Homo sapiens FHOD3 FH1/FH2 domain-containing protein 3

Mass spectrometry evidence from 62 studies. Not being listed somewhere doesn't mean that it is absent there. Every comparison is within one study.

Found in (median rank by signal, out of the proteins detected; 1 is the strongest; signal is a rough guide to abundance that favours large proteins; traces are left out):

- OE33 cells	rank 500 of 3700 (1 study)
- QH cells	rank 570 of 3500 (1 study)
- myocardium	rank 1700 of 6000 (1 study)
- heart left ventricle	rank 2000 of 6800 (2 studies, 1600 to 2400)
- iPSC-derived cardiomyocytes	rank 1900 of 3300 (3 studies, 1500 to 2100)
- granulosa cells	rank 2300 of 4600 (3 studies, 1200 to 2300)
- left ventricle myocardium	rank 1800 of 2700 (1 study)
- left ventricle	rank 2800 of 5600 (4 studies, 2000 to 2900)
- right atrium	rank 2800 of 5200 (2 studies, 1900 to 3600)
- stem cell-derived cerebral organoids	rank 3000 of 5600 (1 study)
- renal proximal tubular epithelial cells	rank 3600 of 7500 (1 study)
- cardiac organoids	rank 2600 of 3900 (1 study)
- renal proximal tubular epithelial cells (Homo sapiens with BK polyomavirus)	rank 3600 of 7500 (1 study)
- MDA-MB-231 cells	rank 3800 of 7900 (2 studies, 1400 to 6100)
- interventricular septum	rank 3200 of 5400 (1 study)
- HT-1080 cells	rank 4000 of 8500 (2 studies, 3600 to 4400)
- heart	rank 3000 of 4400 (2 studies, 3000 to 3100)
- left atrium	rank 3300 of 5300 (1 study)
- MCF10A cells	rank 4400 of 7500 (2 studies, 3600 to 5200)
- mesenchymal stem cells	rank 4200 of 6300 (1 study)
- HaCaT cells (Homo sapiens with Human alphaherpesvirus 1)	rank 4300 of 6600 (1 study)
- HaCaT cells	rank 4400 of 6600 (1 study)
- urothelial cells (Homo sapiens with BK polyomavirus)	rank 4900 of 7500 (1 study)
- iPSC-derived neuronal cells	rank 4900 of 7600 (1 study)
- KCNR cells	rank 5300 of 8700 (1 study)
- urothelial cells	rank 5000 of 7500 (1 study)
- Mast97 cells	rank 5500 of 8700 (1 study)
- MAST109 cells	rank 5700 of 8700 (1 study)
- SH-SY5Y cells	rank 5900 of 9000 (2 studies, 5800 to 5900)
- Merkel cell carcinoma xenograft tumor (Homo sapiens with Mus musculus)	rank 6800 of 11000 (1 study)
- kidney tubular epithelial cells	rank 6400 of 9200 (1 study)

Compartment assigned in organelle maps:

- cytosol	NCI-H2009 cells

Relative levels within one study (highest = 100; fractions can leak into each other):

- SUM149PT cells 100, HCC38 cells 64, HCC1143 cells 51, CAL-51 cells 33, down to T47D cells 18
- CCRF-SB cells 100, Kasumi-2 cells 40, MOLT-3 cells 26, NALM-16 cells 22, down to MOLT-13 cells 2
- fractions of neural stem cells: nucleus 100, whole 36, cytosol 32

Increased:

- LPS (24 h) vs untreated, in differentiated polarized monolayers of human ARPE-19 cells: 1.5x (n=3)
- cortical organoids (IDMA medium) vs undifferentiated iPSCs, in 10-week cortical organoids differentiated from human induced pluripotent stem cells vs human induced pluripotent stem cells (UCLiOO017-A-1 line): quantified only in IDMA organoid (n=3)
- 14 days of differentiation (PBS) vs undifferentiated, in human neural stem cells differentiated in culture for 14 days vs human neural stem cells in culture: quantified only in PBS (n=3)
- embryoid body differentiation vs undifferentiated stem cells, in embryoid bodies differentiated from human HS980 embryonic stem cells vs human HS980 embryonic stem cells: 1.5x (n=3)
- non-peripartum cardiomyopathy vs healthy donors, in left ventricular myocardium of adult women: 1.4x (n=4)
- Ngn2-induced neurons (18 days) vs hiPSCs, in human hiPSC-derived Ngn2-induced neurons vs human hiPSCs: 7.9x (n=2)
- day 1 vs day 0 of neuronal differentiation, in H9 human embryonic stem cells differentiating into induced neurons by NGN2 induction: 1.4x (n=2)
- day 2 vs day 0 of neuronal differentiation, in H9 human embryonic stem cells differentiating into induced neurons by NGN2 induction: 2.4x (n=2)
- day 4 vs day 0 of neuronal differentiation, in H9 human embryonic stem cells differentiating into induced neurons by NGN2 induction: 1.5x (n=2)
- day 6 vs day 0 of neuronal differentiation, in H9 human embryonic stem cells differentiating into induced neurons by NGN2 induction: 2x (n=2); this study has 2 more such comparisons
- day 60 vs day 5 of maturation, wild type, in human iPSC-derived cardiomyocytes: 10x (n=3)
- day 60 vs day 5 of maturation, cTnC D65A mutant, in human iPSC-derived cardiomyocytes: 15x (n=3)
- day 3 of neuronal differentiation vs undifferentiated iPSCs, in human KOLF2.1J iPSCs differentiated into neurons in culture: 3.2x (n=5)
- day 7 of neuronal differentiation vs undifferentiated iPSCs, in human KOLF2.1J iPSCs differentiated into neurons in culture: 1.9x (n=5)
- day 10 of neuronal differentiation vs undifferentiated iPSCs, in human KOLF2.1J iPSCs differentiated into neurons in culture: 2.4x (n=5)
- day 14 of neuronal differentiation vs undifferentiated iPSCs, in human KOLF2.1J iPSCs differentiated into neurons in culture: 2.7x (n=5); this study has 2 more such comparisons
- differentiation day 3 (72 h) vs proliferating myoblasts (day -1), in immortalized human KM155C25 skeletal muscle satellite cells: 1.6x (n=3)
- differentiation day 4 (96 h) vs proliferating myoblasts (day -1), in immortalized human KM155C25 skeletal muscle satellite cells: 1.9x (n=3)
- TGF-β1 (10 days) vs untreated, in human MCF10A cells: 1.6x (n=2)
- NEDD4 siRNA knockdown vs control siRNA, in human MDA-MB-231 breast cancer cells: 1.6x (n=3)
- day 8 vs day 0 of neuronal induction, 2D culture, in human ReNcell neural stem cells differentiated into neurons: 1.3x (n=2)
- day 3 vs day 0 of neuronal induction, 3D culture, in human ReNcell neural stem cells differentiated into neurons: 1.5x (n=2)
- day 8 vs day 0 of neuronal induction, 3D culture, in human ReNcell neural stem cells differentiated into neurons: 1.3x (n=2)
- day 18 vs day 0 of neuronal induction, 3D culture, in human ReNcell neural stem cells differentiated into neurons: 1.4x (n=2)
- differentiation for 10 days vs undifferentiated, wild type, in human SH-SY5Y neuroblastoma cells: 2.7x (n=3)
- 1 day vs 0 min of differentiation, in human pluripotent stem cells differentiating into cerebral organoids: 1.7x (n=4)
- 4 days vs 0 min of differentiation, in human pluripotent stem cells differentiating into cerebral organoids: 1.9x (n=4)
- day 60 vs day 40, in intact dorsal forebrain-enriched telencephalic organoids grown from human H9 embryonic stem cells: 1.4x (n=3)

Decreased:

- BI03058451 (1 µM, 24 h) vs DMSO, in human HEK293 cells: 1.3x (n=3)
- NCGC-6782 (1 µM, 24 h) vs DMSO, in human HT-1080 cells: 2.2x (n=4)
- aortic valve stenosis vs mitral valve regurgitation, in left ventricular myocardial tissue of human adults: 1.7x (n=17)
- long-term estrogen-deprived (LTED) vs parental, both serum-starved and unstimulated, in human MCF7 breast cancer cells: 1.9x (n=3)
- 1 nM R1881 for 28 h vs DMSO, in human VCaP prostate cancer cells after 2 days in hormone-deprived medium: 1.9x (n=3)

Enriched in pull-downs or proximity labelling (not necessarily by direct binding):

- LNA phosphorothioate SSO pull-down vs beads alone, in streptavidin bead pull-downs from lysates of differentiated human KM571 muscle cells: quantified only in LNA SSO (n=3)
- 2'MOE phosphorothioate SSO pull-down vs beads alone, in streptavidin bead pull-downs from lysates of differentiated human KM571 muscle cells: quantified only in 2'MOE SSO (n=3)
- lysosomal APEX2 (LAMP1) vs cytosolic APEX2 (NES), in streptavidin pull-downs of APEX2-biotinylated proteins from human HEK293T cells: 5.1x (n=3)

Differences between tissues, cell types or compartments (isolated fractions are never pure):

- nucleus vs whole cell input, in human neural stem cells: 2.7x higher (n=4)
- nucleus vs cytosol, in human neural stem cells: 3.1x higher (n=4)

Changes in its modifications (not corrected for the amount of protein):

- S763 phosphorylation (Q2V2M9): hypoxia and glucose deprivation vs normoxia and glucose-replete, in human 5637 bladder cancer cells: 2.1x higher (n=3)
- S763 phosphorylation (Q2V2M9): CT45 siRNA vs control siRNA, untreated, in human 59M ovarian cancer cells: 2.3x lower (n=4)
- S763 phosphorylation (Q2V2M9): advanced heart failure vs non-failing control, in left ventricle myocardium of adult humans: 2.2x higher (n=8)
- S763 phosphorylation (Q2V2M9): kinase-dead DYRK1A(K188R)-SFB vs wild-type DYRK1A-SFB overexpression, in human RPE-1 retinal pigment epithelial cells: 1.5x lower (n=4)
- S763 phosphorylation (Q2V2M9): 1 day vs 0 min of differentiation, in human pluripotent stem cells differentiating into cerebral organoids: 1.8x higher (n=4)
- S763 phosphorylation (Q2V2M9): 4 days vs 0 min of differentiation, in human pluripotent stem cells differentiating into cerebral organoids: 1.7x higher (n=4)
- T636 phosphorylation (Q2V2M9): vvDD-IL2 vaccinia virus infection vs mock, in human PANC-1 pancreatic carcinoma cells: 1.8x higher (n=4)